**PIG-T (Phosphatidylinositol glycan anchor biosynthesis class T), Drosophila melanogaster**

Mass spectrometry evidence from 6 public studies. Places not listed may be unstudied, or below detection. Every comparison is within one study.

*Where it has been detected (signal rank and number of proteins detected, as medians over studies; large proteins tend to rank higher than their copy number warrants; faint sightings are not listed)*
S2R+ cells — #1500 of 4200 (1 study)
prepupa — #2400 of 6900 (1 study)
larva — #2300 of 5000 (1 study)
head — #3000 of 5800 (2 studies, 2900 to 3200)
testis — #3100 of 5700 (1 study)

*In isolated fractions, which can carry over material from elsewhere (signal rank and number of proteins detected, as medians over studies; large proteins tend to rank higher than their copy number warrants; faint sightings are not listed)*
S2 cells, lipid droplets — #720 of 4100 (1 study)